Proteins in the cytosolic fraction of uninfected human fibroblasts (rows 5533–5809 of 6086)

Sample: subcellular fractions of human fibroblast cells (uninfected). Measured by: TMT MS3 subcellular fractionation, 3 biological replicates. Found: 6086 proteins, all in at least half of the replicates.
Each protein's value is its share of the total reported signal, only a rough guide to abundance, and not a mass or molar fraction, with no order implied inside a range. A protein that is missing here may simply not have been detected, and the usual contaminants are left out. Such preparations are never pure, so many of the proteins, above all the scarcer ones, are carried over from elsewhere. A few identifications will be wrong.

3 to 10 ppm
  ATP-binding cassette sub-family C member 3 (ABCC3) [O15438]; usual location: basolateral cell membrane and basal cell membrane
  ATP-binding cassette sub-family D member 1 (ABCD1) [P33897]; usual location: peroxisome and mitochondrion
  Disintegrin and metalloproteinase domain-containing protein 19 (ADAM19) [Q9H013]; usual location: membrane
  Double-stranded RNA-specific editase 1 (ADARB1) [P78563]; usual location: nucleus and nucleolus
  Zinc finger protein AEBP2 (AEBP2) [Q6ZN18]; usual location: nucleus
  1-acyl-sn-glycerol-3-phosphate acyltransferase alpha (AGPAT1) [Q99943]; usual location: endoplasmic reticulum
  Amphoterin-induced protein 2 (AMIGO2) [Q86SJ2]; usual location: cell membrane and nucleus
  Angiomotin-like protein 1 (AMOTL1) [Q8IY63]; usual location: cell junction and tight junction
  Angiopoietin-related protein 2 (ANGPTL2) [Q9UKU9]; usual location: secreted
  Adenine nucleotide translocase lysine N-methyltransferase (ANTKMT) [Q9BQD7]; usual location: mitochondrion
  DNA dC->dU-editing enzyme APOBEC-3C (APOBEC3C) [Q9NRW3]; usual location: nucleus and cytoplasm
  Apolipoprotein E (APOE) [P02649]; usual location: secreted and extracellular space
  Apolipoprotein L6 (APOL6) [Q9BWW8]; usual location: cytoplasm
  Rho guanine nucleotide exchange factor 3 (ARHGEF3) [Q9NR81]; usual location: cytoplasm
  ADP-ribosylation factor-like protein 15 (ARL15) [Q9NXU5]
  Arylsulfatase K (ARSK) [Q6UWY0]; usual location: secreted and lysosome
  Histone-lysine N-methyltransferase ASH1L (ASH1L) [Q9NR48]; usual location: nucleus and cell junction
  Putative Polycomb group protein ASXL2 (ASXL2) [Q76L83]; usual location: nucleus
  ATPase family AAA domain-containing protein 2B (ATAD2B) [Q9ULI0]; usual location: nucleus
  Beclin 1-associated autophagy-related key regulator (ATG14) [Q6ZNE5]; usual location: cytoplasm and endoplasmic reticulum
  Phospholipid-transporting ATPase IH (ATP11A) [P98196]; usual location: cell membrane and early endosome
  BBSome complex member BBS1 (BBS1) [Q8NFJ9]; usual location: cell projection and cilium membrane
  BBSome complex member BBS4 (BBS4) [Q96RK4]; usual location: cytoplasm and cytoskeleton
  BCL-6 corepressor (BCOR) [Q6W2J9]; usual location: nucleus
  Mitochondrial chaperone BCS1 (BCS1L) [Q9Y276]; usual location: mitochondrion
  BRD4-interacting chromatin-remodeling complex-associated protein (BICRA) [Q9NZM4]; usual location: nucleus
  Bromodomain and WD repeat-containing protein 1 (BRWD1) [Q9NSI6]; usual location: cytoplasm and nucleus
  F-box/WD repeat-containing protein 1A (BTRC) [Q9Y297]; usual location: cytoplasm and nucleus
  Nuclear nucleic acid-binding protein C1D (C1D) [Q13901]; usual location: nucleus and cytoplasm
  Uncharacterized protein C6orf47 (C6orf47) [O95873]
  E3 ubiquitin-protein ligase Hakai (CBLL1) [Q75N03]; usual location: nucleus and nucleoplasm
  E3 SUMO-protein ligase CBX4 (CBX4) [O00257]; usual location: nucleus
  Cell cycle progression protein 1 (CCPG1) [Q9ULG6]; usual location: cytoplasmic granule membrane
  CD320 antigen (CD320) [Q9NPF0]; usual location: cell membrane
  Cadherin-6 (CDH6) [P55285]; usual location: cell membrane
  Centromere protein S (CENPS) [Q8N2Z9]; usual location: nucleus and chromosome
  Coiled-coil-helix-coiled-coil-helix domain-containing protein 5 (CHCHD5) [Q9BSY4]; usual location: mitochondrion
  Chondroitin sulfate synthase 2 (CHPF) [Q8IZ52]; usual location: Golgi and cytoplasm
  Carbohydrate sulfotransferase 12 (CHST12) [Q9NRB3]; usual location: Golgi
  Claudin domain-containing protein 1 (CLDND1) [Q9NY35]; usual location: cell junction and tight junction
  Dual specificity protein kinase CLK1 (CLK1) [P49759]; usual location: nucleus
  Bis(monoacylglycero)phosphate synthase CLN5 (CLN5) [O75503]; usual location: lysosome and membrane
  Cytochrome c oxidase assembly factor 3 homolog, mitochondrial (COA3) [Q9Y2R0]; usual location: mitochondrion
  Collectin-12 (COLEC12) [Q5KU26]; usual location: membrane
  Ubiquinone biosynthesis O-methyltransferase, mitochondrial (COQ3) [Q9NZJ6]; usual location: mitochondrion
  Ubiquinone biosynthesis protein COQ9, mitochondrial (COQ9) [O75208]; usual location: mitochondrion
  Cytochrome c oxidase assembly protein COX11, mitochondrial (COX11) [Q9Y6N1]; usual location: mitochondrion
  Cytochrome c oxidase copper chaperone (COX17) [Q14061]; usual location: mitochondrion and cytoplasm
  Casein kinase I isoform delta (CSNK1D) [P48730]; usual location: cytoplasm and nucleus
  D-2-hydroxyglutarate dehydrogenase, mitochondrial (D2HGDH) [Q8N465]; usual location: mitochondrion
  DENN domain-containing protein 2A (DENND2A) [Q9ULE3]; usual location: cytoplasm and cytoskeleton
  Decreased expression in renal and prostate cancer protein (DERPC) [P0CG12]; usual location: nucleus
  Deoxyguanosine kinase, mitochondrial (DGUOK) [Q16854]; usual location: mitochondrion
  Dehydrodolichyl diphosphate synthase complex subunit DHDDS (DHDDS) [Q86SQ9]; usual location: endoplasmic reticulum
  DnaJ homolog subfamily C member 25 (DNAJC25) [Q9H1X3]; usual location: membrane
  ELAV-like protein 4 (ELAVL4) [P26378]; usual location: cytoplasm and perikaryon
  ETS-related transcription factor Elf-2 (ELF2) [Q15723]; usual location: nucleus
  ER membrane protein complex subunit 10 (EMC10) [Q5UCC4]; usual location: endoplasmic reticulum and secreted
  EMILIN-2 (EMILIN2) [Q9BXX0]; usual location: secreted and extracellular space
  Protein 4.1 (EPB41) [P11171]; usual location: cytoplasm and cytoskeleton
  Band 4.1-like protein 1 (EPB41L1) [Q9H4G0]; usual location: cytoplasm and cytoskeleton
  Ephrin type-A receptor 5 (EPHA5) [P54756]; usual location: cell membrane and cell projection
  Ephrin type-B receptor 4 (EPHB4) [P54760]; usual location: cell membrane
  Coagulation factor X (F10) [P00742]; usual location: secreted
  Protein FAM167A (FAM167A) [Q96KS9]
  Protein FAM3A (FAM3A) [P98173]; usual location: secreted
  Protein FAM76B (FAM76B) [Q5HYJ3]; usual location: nucleus
  Protocadherin Fat 3 (FAT3) [Q8TDW7]; usual location: membrane
  F-box/LRR-repeat protein 12 (FBXL12) [Q9NXK8]
  F-box/LRR-repeat protein 6 (FBXL6) [Q8N531]
  F-box/WD repeat-containing protein 5 (FBXW5) [Q969U6]; usual location: cytoplasm
  Ferredoxin-2, mitochondrial (FDX2) [Q6P4F2]; usual location: mitochondrion
  Galactocerebrosidase (GALC) [P54803]; usual location: lysosome
  Polypeptide N-acetylgalactosaminyltransferase 3 (GALNT3) [Q14435]; usual location: Golgi
  Glutathione hydrolase 7 (GGT7) [Q9UJ14]; usual location: membrane
  GH3 domain-containing protein (GHDC) [Q8N2G8]; usual location: endoplasmic reticulum and nucleus
  Golgi-associated plant pathogenesis-related protein 1 (GLIPR2) [Q9H4G4]; usual location: Golgi
  Guanine nucleotide-binding protein G(i) subunit alpha-1 (GNAI1) [P63096]; usual location: nucleus and cytoplasm
  Guanine nucleotide-binding protein G(I)/G(S)/G(O) subunit gamma-2 (GNG2) [P59768]; usual location: cell membrane
  N-acetylglucosamine-1-phosphotransferase subunits alpha/beta (GNPTAB) [Q3T906]; usual location: Golgi
  N-acetylglucosamine-1-phosphotransferase subunit gamma (GNPTG) [Q9UJJ9]; usual location: secreted and Golgi
  Vesicle transport protein GOT1B (GOLT1B) [Q9Y3E0]; usual location: Golgi
  Glycerol-3-phosphate acyltransferase 1, mitochondrial (GPAM) [Q9HCL2]; usual location: mitochondrion
  Vasculin (GPBP1) [Q86WP2]; usual location: nucleus and cytoplasm
  Vasculin-like protein 1 (GPBP1L1) [Q9HC44]; usual location: nucleus
  Golgi pH regulator A (GPR89A) [B7ZAQ6]; usual location: Golgi
  Very-long-chain (3R)-3-hydroxyacyl-CoA dehydratase 1 (HACD1) [B0YJ81]; usual location: endoplasmic reticulum
  Histone deacetylase 3 (HDAC3) [O15379]; usual location: nucleus and chromosome
  Headcase protein homolog (HECA) [Q9UBI9]
  Zinc finger protein 40 (HIVEP1) [P15822]; usual location: nucleus and cytoplasm
  SWI/SNF-related matrix-associated actin-dependent regulator of chromatin subfamily E member 1-related (HMG20B) [Q9P0W2]; usual location: nucleus and chromosome
  Homeobox protein Hox-C11 (HOXC11) [O43248]; usual location: nucleus
  Immunoglobulin superfamily member 8 (IGSF8) [Q969P0]; usual location: cell membrane
  Inhibitor of growth protein 2 (ING2) [Q9H160]; usual location: nucleus
  Inositol polyphosphate 5-phosphatase K (INPP5K) [Q9BT40]; usual location: endoplasmic reticulum and cytoplasm
  Isochorismatase domain-containing protein 2 (ISOC2) [Q96AB3]; usual location: cytoplasm and nucleus
  Integrin alpha-8 (ITGA8) [P53708]; usual location: membrane and cell membrane
  Protein jagunal homolog 1 (JAGN1) [Q8N5M9]; usual location: endoplasmic reticulum
  Junctional adhesion molecule C (JAM3) [Q9BX67]; usual location: cell membrane and cell junction
  Kalirin (KALRN) [O60229]; usual location: cytoplasm and cytoskeleton
  KAT8 regulatory NSL complex subunit 1 (KANSL1) [Q7Z3B3]; usual location: nucleus and chromosome
  BTB/POZ domain-containing protein KCTD18 (KCTD18) [Q6PI47]
  Lysine-specific demethylase 4A (KDM4A) [O75164]; usual location: nucleus
  KH homology domain-containing protein 4 (KHDC4) [Q7Z7F0]; usual location: nucleus and cytoplasm
  UPF0606 protein KIAA1549 (KIAA1549) [Q9HCM3]; usual location: membrane and cell projection
  Kit ligand (KITLG) [P21583]; usual location: cell membrane and cytoplasm
  GTPase KRas (KRAS) [P01116]; usual location: cell membrane and endomembrane system
  Lethal(3)malignant brain tumor-like protein 2 (L3MBTL2) [Q969R5]; usual location: nucleus
  Laminin subunit alpha-1 (LAMA1) [P25391]; usual location: secreted and extracellular space
  Lysocardiolipin acyltransferase 1 (LCLAT1) [Q6UWP7]; usual location: endoplasmic reticulum
  Lipid droplet assembly factor 1 (LDAF1) [Q96B96]; usual location: endoplasmic reticulum and lipid droplet
  Lipase maturation factor 2 (LMF2) [Q9BU23]; usual location: endoplasmic reticulum
  Lysophosphatidic acid receptor 1 (LPAR1) [Q92633]; usual location: cell surface and cell membrane
  Lysophospholipid acyltransferase 5 (LPCAT3) [Q6P1A2]; usual location: endoplasmic reticulum
  Low-density lipoprotein receptor-related protein 11 (LRP11) [Q86VZ4]; usual location: membrane
  Leucine-rich repeat protein 1 (LRR1) [Q96L50]; usual location: nucleus
  LysM and putative peptidoglycan-binding domain-containing protein 3 (LYSMD3) [Q7Z3D4]; usual location: cell membrane and Golgi
  ADP-ribose glycohydrolase MACROD1 (MACROD1) [Q9BQ69]; usual location: nucleus
  Mannosyl-oligosaccharide 1,2-alpha-mannosidase IA (MAN1A1) [P33908]; usual location: Golgi
  Dual specificity mitogen-activated protein kinase kinase 7 (MAP2K7) [O14733]; usual location: nucleus and cytoplasm
  Protein max (MAX) [P61244]; usual location: nucleus and cell projection
  Induced myeloid leukemia cell differentiation protein Mcl-1 (MCL1) [Q07820]; usual location: membrane and cytoplasm
  NADP-dependent malic enzyme, mitochondrial (ME3) [Q16798]; usual location: mitochondrion
  Mediator of RNA polymerase II transcription subunit 28 (MED28) [Q9H204]; usual location: nucleus and cytoplasm
  Multiple epidermal growth factor-like domains protein 6 (MEGF6) [O75095]; usual location: secreted
  Melanotransferrin (MELTF) [P08582]; usual location: cell membrane
  Menin (MEN1) [O00255]; usual location: nucleus
  Major facilitator superfamily domain-containing protein 10 (MFSD10) [Q14728]; usual location: nucleus and cell membrane
  Protein MGARP (MGARP) [Q8TDB4]; usual location: mitochondrion
  MIT domain-containing protein 1 (MITD1) [Q8WV92]; usual location: late endosome membrane and midbody
  Malonyl-CoA decarboxylase, mitochondrial (MLYCD) [O95822]; usual location: cytoplasm and mitochondrion
  Motile sperm domain-containing protein 1 (MOSPD1) [Q9UJG1]; usual location: endoplasmic reticulum and Golgi
  MAGUK p55 subfamily member 2 (MPP2) [Q14168]; usual location: cytoplasm and cytoskeleton
  MRG/MORF4L-binding protein (MRGBP) [Q9NV56]; usual location: nucleus
  Mas-related G-protein coupled receptor member F (MRGPRF) [Q96AM1]; usual location: cell membrane
  Large ribosomal subunit protein uL18m (MRPL18) [Q9H0U6]; usual location: mitochondrion
  Large ribosomal subunit protein uL30m (MRPL30) [Q8TCC3]; usual location: mitochondrion
  Large ribosomal subunit protein bL32m (MRPL32) [Q9BYC8]; usual location: mitochondrion
  Large ribosomal subunit protein bL34m (MRPL34) [Q9BQ48]; usual location: mitochondrion
  Large ribosomal subunit protein mL42 (MRPL42) [Q9Y6G3]; usual location: mitochondrion
  Small ribosomal subunit protein bS18m (MRPS18C) [Q9Y3D5]; usual location: mitochondrion
  Myb/SANT-like DNA-binding domain-containing protein 2 (MSANTD2) [Q6P1R3]
  Male-specific lethal 1 homolog (MSL1) [Q68DK7]; usual location: nucleus and nucleoplasm
  Transcription termination factor 4, mitochondrial (MTERF4) [Q7Z6M4]; usual location: mitochondrion
  Mitochondrial fission regulator 2 (MTFR2) [Q6P444]; usual location: mitochondrion
  5-taurinomethyluridine-[tRNA] synthase subunit MTO1, mitochondrial (MTO1) [Q9Y2Z2]; usual location: mitochondrion
  Mitotic-spindle organizing protein 1 (MZT1) [Q08AG7]; usual location: cytoplasm and cytoskeleton
  NGFI-A-binding protein 1 (NAB1) [Q13506]; usual location: nucleus
  N-acetylglucosamine-1-phosphodiester alpha-N-acetylglucosaminidase (NAGPA) [Q9UK23]; usual location: Golgi
  NADH dehydrogenase [ubiquinone] 1 beta subcomplex subunit 4 (NDUFB4) [O95168]; usual location: mitochondrion
  Nuclear transcription factor Y subunit beta (NFYB) [P25208]; usual location: nucleus
  COUP transcription factor 2 (NR2F2) [P24468]; usual location: nucleus
  Non-structural maintenance of chromosomes element 4 homolog A (NSMCE4A) [Q9NXX6]; usual location: nucleus and chromosome
  Endonuclease III-like protein 1 (NTHL1) [P78549]; usual location: nucleus and mitochondrion
  Neurotrimin (NTM) [Q9P121]; usual location: cell membrane
  ADP-ribose glycohydrolase OARD1 (OARD1) [Q9Y530]; usual location: nucleus and nucleoplasm
  Obscurin (OBSCN) [Q5VST9]; usual location: cytoplasm and myofibril
  Protein Mis18-beta (OIP5) [O43482]; usual location: nucleus and chromosome
  Origin recognition complex subunit 6 (ORC6) [Q9Y5N6]; usual location: nucleus
  Inactive serine protease PAMR1 (PAMR1) [Q6UXH9]; usual location: secreted
  Beta-parvin (PARVB) [Q9HBI1]; usual location: cell junction and focal adhesion
  Pre-B-cell leukemia transcription factor 2 (PBX2) [P40425]; usual location: nucleus
  Polycomb group RING finger protein 5 (PCGF5) [Q86SE9]; usual location: nucleus and nucleoplasm
  Phosphatidylcholine transfer protein (PCTP) [Q9UKL6]; usual location: cytoplasm
  Peroxisomal ATPase PEX6 (PEX6) [Q13608]; usual location: cytoplasm and cytosol
  Polyhomeotic-like protein 3 (PHC3) [Q8NDX5]; usual location: nucleus
  Sesquipedalian-2 (PHETA2) [Q6ICB4]; usual location: early endosome and recycling endosome
  Type 1 phosphatidylinositol 4,5-bisphosphate 4-phosphatase (PIP4P1) [Q86T03]; usual location: late endosome membrane and lysosome
  Phospholipase D2 (PLD2) [O14939]; usual location: cell membrane
  Pleckstrin homology domain-containing family J member 1 (PLEKHJ1) [Q9NW61]
  Plasminogen receptor (KT) (PLGRKT) [Q9HBL7]; usual location: cell membrane
  Plexin-A2 (PLXNA2) [O75051]; usual location: cell membrane
  Plexin-A3 (PLXNA3) [P51805]; usual location: cell membrane
  Probable thioesterase PNKD (PNKD) [Q8N490]; usual location: cell membrane and mitochondrion
  Calcium-independent phospholipase A2-gamma (PNPLA8) [Q9NP80]; usual location: endoplasmic reticulum and mitochondrion
  Podocalyxin (PODXL) [O00592]; usual location: apical cell membrane and cell projection
  DNA polymerase eta (POLH) [Q9Y253]; usual location: nucleus
  Protein O-linked-mannose beta-1,4-N-acetylglucosaminyltransferase 2 (POMGNT2) [Q8NAT1]; usual location: endoplasmic reticulum
  PR domain zinc finger protein 10 (PRDM10) [Q9NQV6]; usual location: nucleus
  Proline-rich protein 14 (PRR14) [Q9BWN1]; usual location: chromosome and nucleus
  Protein Largen (PRR16) [Q569H4]
  Proline-rich protein 5 (PRR5) [P85299]
  Proline-serine-threonine phosphatase-interacting protein 2 (PSTPIP2) [Q9H939]; usual location: cytoplasm and membrane
  Receptor-type tyrosine-protein phosphatase eta (PTPRJ) [Q12913]; usual location: cell membrane and cell projection
  Glutaminyl-peptide cyclotransferase-like protein (QPCTL) [Q9NXS2]; usual location: Golgi
  DNA repair protein RAD51 homolog 2 (RAD51B) [O15315]; usual location: nucleus
  RNA-binding protein 7 (RBM7) [Q9Y580]; usual location: nucleus and nucleoplasm
  RNA-binding motif protein, X-linked 2 (RBMX2) [Q9Y388]; usual location: nucleus
  RELT-like protein 1 (RELL1) [Q8IUW5]; usual location: cell membrane
  Inactive rhomboid protein 2 (RHBDF2) [Q6PJF5]; usual location: endoplasmic reticulum and cell membrane
  Ras and Rab interactor 3 (RIN3) [Q8TB24]; usual location: cytoplasm and cytoplasmic vesicle
  E3 ubiquitin-protein ligase RLIM (RLIM) [Q9NVW2]; usual location: nucleus
  E3 ubiquitin ligase RNF121 (RNF121) [Q9H920]; usual location: endoplasmic reticulum
  RING-box protein 2 (RNF7) [Q9UBF6]; usual location: cytoplasm and nucleus
  Ribosomal protein eL22-like (RPL22L1) [Q6P5R6]
  Pseudouridylate synthase RPUSD4, mitochondrial (RPUSD4) [Q96CM3]; usual location: mitochondrion and nucleus
  S100P-binding protein (S100PBP) [Q96BU1]; usual location: nucleus
  Sterile alpha motif domain-containing protein 1 (SAMD1) [Q6SPF0]; usual location: nucleus and chromosome
  Store-operated calcium entry-associated regulatory factor (SARAF) [Q96BY9]; usual location: endoplasmic reticulum
  Protein SCAI (SCAI) [Q8N9R8]; usual location: membrane and nucleus
  Secretory carrier-associated membrane protein 2 (SCAMP2) [O15127]; usual location: Golgi and recycling endosome membrane
  Sterol regulatory element-binding protein cleavage-activating protein (SCAP) [Q12770]; usual location: endoplasmic reticulum and Golgi
  Sex comb on midleg-like protein 2 (SCML2) [Q9UQR0]; usual location: nucleus
  Syndecan-2 (SDC2) [P34741]; usual location: membrane
  Vesicle-trafficking protein SEC22a (SEC22A) [Q96IW7]; usual location: endoplasmic reticulum
  Semaphorin-3B (SEMA3B) [Q13214]; usual location: secreted and endoplasmic reticulum
  Semaphorin-4C (SEMA4C) [Q9C0C4]; usual location: postsynaptic density membrane and cytoplasmic vesicle
  Sentrin-specific protease 2 (SENP2) [Q9HC62]; usual location: nucleus and nuclear pore complex
  Serine incorporator 3 (SERINC3) [Q13530]; usual location: cell membrane and Golgi
  Delta-sarcoglycan (SGCD) [Q92629]; usual location: cell membrane and sarcolemma
  SH2 domain-containing adapter protein B (SHB) [Q15464]; usual location: cytoplasm and cell membrane
  Signal-induced proliferation-associated 1-like protein 2 (SIPA1L2) [Q9P2F8]
  Mitochondrial ornithine transporter 1 (SLC25A15) [Q9Y619]; usual location: mitochondrion
  Solute carrier family 25 member 32 (SLC25A32) [Q9H2D1]; usual location: mitochondrion
  Solute carrier family 2, facilitated glucose transporter member 10 (SLC2A10) [O95528]; usual location: endomembrane system and cytoplasm
  Solute carrier family 2, facilitated glucose transporter member 6 (SLC2A6) [Q9UGQ3]; usual location: lysosome
  Sodium/hydrogen exchanger 6 (SLC9A6) [Q92581]; usual location: endosome membrane and recycling endosome membrane
  Zinc finger protein SNAI2 (SNAI2) [O43623]; usual location: nucleus and cytoplasm
  Suppressor of cytokine signaling 2 (SOCS2) [O14508]; usual location: cytoplasm
  Transcription factor Sp2 (SP2) [Q02086]; usual location: nucleus
  Spermatogenesis-associated protein 20 (SPATA20) [Q8TB22]; usual location: secreted
  Sterol regulatory element-binding protein 2 (SREBF2) [Q12772]; usual location: endoplasmic reticulum and Golgi
  Serum response factor (SRF) [P11831]; usual location: nucleus
  CMP-N-acetylneuraminate-beta-galactosamide-alpha-2,3-sialyltransferase 4 (ST3GAL4) [Q11206]; usual location: Golgi and secreted
  StAR-related lipid transfer protein 9 (STARD9) [Q9P2P6]; usual location: cytoplasm and cytoskeleton
  Stanniocalcin-2 (STC2) [O76061]; usual location: secreted
  Syntaxin-binding protein 2 (STXBP2) [Q15833]
  Histone-lysine N-methyltransferase SUV39H2 (SUV39H2) [Q9H5I1]; usual location: nucleus and chromosome
  E3 ubiquitin-protein ligase synoviolin (SYVN1) [Q86TM6]; usual location: endoplasmic reticulum
  TBC1 domain family member 12 (TBC1D12) [O60347]; usual location: endosome
  T-box transcription factor TBX2 (TBX2) [Q13207]; usual location: nucleus
  Trichoplein keratin filament-binding protein (TCHP) [Q9BT92]; usual location: cytoplasm and cytoskeleton
  Tectonic-3 (TCTN3) [Q6NUS6]; usual location: membrane
  Transcription elongation factor, mitochondrial (TEFM) [Q96QE5]; usual location: mitochondrion
  Transcription factor AP-2-alpha (TFAP2A) [P05549]; usual location: nucleus
  Transcription factor AP-4 (TFAP4) [Q01664]; usual location: nucleus
  Mitochondrial import inner membrane translocase subunit Tim22 (TIMM22) [Q9Y584]; usual location: mitochondrion
  Mitochondrial import inner membrane translocase subunit Tim29 (TIMM29) [Q9BSF4]; usual location: mitochondrion
  Transmembrane protein 168 (TMEM168) [Q9H0V1]; usual location: nucleus
  Transmembrane protein 181 (TMEM181) [Q9P2C4]; usual location: membrane
  Mechanosensitive cation channel TMEM63A (TMEM63A) [O94886]; usual location: lysosome and early endosome membrane
  Transmembrane protein 65 (TMEM65) [Q6PI78]; usual location: cell membrane and mitochondrion
  Trimethyllysine dioxygenase, mitochondrial (TMLHE) [Q9NVH6]; usual location: mitochondrion
  Tumor necrosis factor receptor superfamily member 1A (TNFRSF1A) [P19438]; usual location: cell membrane and Golgi
  Mitochondrial import receptor subunit TOM6 homolog (TOMM6) [Q96B49]; usual location: mitochondrion
  tRNA (adenine(58)-N(1))-methyltransferase, mitochondrial (TRMT61B) [Q9BVS5]; usual location: mitochondrion
  tRNA-splicing endonuclease subunit Sen54 (TSEN54) [Q7Z6J9]; usual location: nucleus and nucleolus
  Teashirt homolog 3 (TSHZ3) [Q63HK5]; usual location: nucleus and cell projection
  Testis-specific Y-encoded-like protein 1 (TSPYL1) [Q9H0U9]; usual location: nucleus and nucleolus
  Tetratricopeptide repeat protein 31 (TTC31) [Q49AM3]
  Tetratricopeptide repeat protein 7B (TTC7B) [Q86TV6]; usual location: cytoplasm and cytosol
  Peroxisomal leader peptide-processing protease (TYSND1) [Q2T9J0]; usual location: peroxisome
  Ubiquitin-like protein 3 (UBL3) [O95164]; usual location: cell membrane
  Ceramide glucosyltransferase (UGCG) [Q16739]; usual location: Golgi
  UL16-binding protein 2 (ULBP2) [Q9BZM5]; usual location: cell membrane and endoplasmic reticulum
  Uracil-DNA glycosylase (UNG) [P13051]; usual location: mitochondrion and nucleus
  Ubiquinol-cytochrome c reductase complex assembly factor 1 (UQCC1) [Q9NVA1]; usual location: mitochondrion and cytoplasmic vesicle
  Ubiquinol-cytochrome-c reductase complex assembly factor 3 (UQCC3) [Q6UW78]; usual location: mitochondrion
  Upstream stimulatory factor 1 (USF1) [P22415]; usual location: nucleus
  Ubiquitin carboxyl-terminal hydrolase 38 (USP38) [Q8NB14]; usual location: cytoplasm and nucleus
  Vang-like protein 1 (VANGL1) [Q8TAA9]; usual location: cell membrane
  Versican core protein (VCAN) [P13611]; usual location: secreted and extracellular space
  Vacuolar protein sorting-associated protein 26C (VPS26C) [O14972]; usual location: endosome
  Xaa-Pro aminopeptidase 3 (XPNPEP3) [Q9NQH7]; usual location: mitochondrion and cytoplasm
  Endoribonuclease YbeY (YBEY) [P58557]; usual location: nucleus
  Protein YIF1B (YIF1B) [Q5BJH7]; usual location: endoplasmic reticulum and Golgi
  Zinc finger homeobox protein 4 (ZFHX4) [Q86UP3]; usual location: nucleus
  mRNA decay activator protein ZFP36 (ZFP36) [P26651]; usual location: nucleus and cytoplasm
  Zinc finger X-chromosomal protein (ZFX) [P17010]; usual location: nucleus
  Protrudin (ZFYVE27) [Q5T4F4]; usual location: recycling endosome membrane and endoplasmic reticulum
  Zinc fingers and homeoboxes protein 2 (ZHX2) [Q9Y6X8]; usual location: nucleus
  Zinc finger protein 33A (ZNF33A) [Q06730]; usual location: nucleus
  Zinc finger protein 460 (ZNF460) [Q14592]; usual location: nucleus
  Zinc finger protein 579 (ZNF579) [Q8NAF0]; usual location: nucleus
  Zinc finger protein 609 (ZNF609) [O15014]; usual location: nucleus
  Zinc finger protein 618 (ZNF618) [Q5T7W0]; usual location: nucleus and chromosome
  E3 ubiquitin-protein ligase ZNRF2 (ZNRF2) [Q8NHG8]; usual location: endosome membrane and lysosome